## yjcH Inner membrane protein YjcH in Escherichia coli

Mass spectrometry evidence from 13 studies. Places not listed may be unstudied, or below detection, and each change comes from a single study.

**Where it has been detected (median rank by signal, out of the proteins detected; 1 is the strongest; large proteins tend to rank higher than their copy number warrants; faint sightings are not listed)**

* biofilm	no. 540 of 2100 (2 studies, 490 to 600)
* cultured cells	no. 1100 of 1600 (6 studies, 500 to 1400)
* cultured cells (Escherichia coli with Escherichia phage hildybeyeler)	no. 1600 of 2400 (1 study)

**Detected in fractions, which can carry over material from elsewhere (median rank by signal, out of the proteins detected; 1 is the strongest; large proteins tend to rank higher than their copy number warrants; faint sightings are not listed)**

* cultured cells, membranes	no. 170 of 1300 (1 study)

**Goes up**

* ssrA deletion vs wild type, both with pMW118 vector, in Escherichia coli BW25113 cultures carrying the pMW118 vector: quantified only in ΔssrA (n=3)
* evolved K4Me1 vs K4e parental strain, during mevalonate production, in engineered formatotrophic Escherichia coli K4 strains carrying the mevalonate pathway plasmid: 2.4× (n=4)
* evolved K4Me1 vs K4e parental strain, in engineered formatotrophic Escherichia coli K4 strains: 7.4× (n=3)
* evolved K4Me2 vs K4e parental strain, in engineered formatotrophic Escherichia coli K4 strains: 7.5× (n=3)

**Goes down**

* periplasmic hGH production (Hbp signal peptide) vs empty vector, in Escherichia coli W3110 Δrha cells carrying a rhamnose-inducible expression vector, grown in LB: 2.5× (n=3)
* nitroxoline-resistant mutant M1 vs wild type, in Escherichia coli ATCC 25922 grown to early stationary phase in Mueller-Hinton broth: 1.7× (n=4)
* stationary phase (22 h) vs exponential phase (3 h), in Escherichia coli BLR(DE3) cells grown in Luria Bertani broth: 9.1× (n=5)